Rhodotorula toruloides RHTO_06958 Alpha 1,3-glucosidase, glycoside hydrolase family 31 protein

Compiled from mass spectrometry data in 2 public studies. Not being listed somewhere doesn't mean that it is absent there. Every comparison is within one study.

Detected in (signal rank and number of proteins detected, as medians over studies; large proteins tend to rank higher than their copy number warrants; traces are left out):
cultured cells	#1800 of 3000 (2 studies, 1700 to 2000)

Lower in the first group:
120 h stationary phase vs 48 h exponential phase [Rhodotorula toruloides cells grown on xylose in batch bioreactors]: 2x (n=3)
168 h late stationary phase vs 48 h exponential phase [Rhodotorula toruloides cells grown on xylose in batch bioreactors]: 2.1x (n=3)